Ferritin (Os12g0106000), Oryza sativa [Q0IQR0]

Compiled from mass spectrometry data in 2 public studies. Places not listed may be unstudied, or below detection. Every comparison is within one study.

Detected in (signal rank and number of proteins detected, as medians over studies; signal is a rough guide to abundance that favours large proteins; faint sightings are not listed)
seed	rank 1100 of 6000 (1 study)

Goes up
150 mM NaCl (12 h) vs untreated — leaves of two-week-old hydroponically grown rice plants — 1.6x (n=3)

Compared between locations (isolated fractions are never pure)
seed vs leaf — Oryza sativa — 2.2x lower (n=3)